EB-SUN – FI16628p1, Drosophila melanogaster

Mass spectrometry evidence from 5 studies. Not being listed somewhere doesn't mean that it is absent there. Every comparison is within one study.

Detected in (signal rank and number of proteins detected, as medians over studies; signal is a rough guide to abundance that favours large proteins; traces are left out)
S2R+ cells — #1900 of 4200 (1 study)

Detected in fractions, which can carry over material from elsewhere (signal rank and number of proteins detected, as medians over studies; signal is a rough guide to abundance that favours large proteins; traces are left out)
L2-4 cells, soluble nuclear extract — #480 of 3800 (1 study)
S2 cells, lipid droplets — #740 of 4100 (1 study)
L2-4 cells, chromatin — #900 of 3400 (1 study)

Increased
Drosophila S2R+ cells; Virilizer knockdown vs lacZ control knockdown: 1.6x (n=4)

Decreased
Drosophila melanogaster prepupae; Lsp2 knockdown vs control: 1.6x (n=6)

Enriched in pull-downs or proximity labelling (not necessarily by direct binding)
anti-GFP pull-downs from ovaries of transgenic Drosophila melanogaster flies; Nanos-GFP pull-down vs GFP alone: quantified only in Nanos (n=3)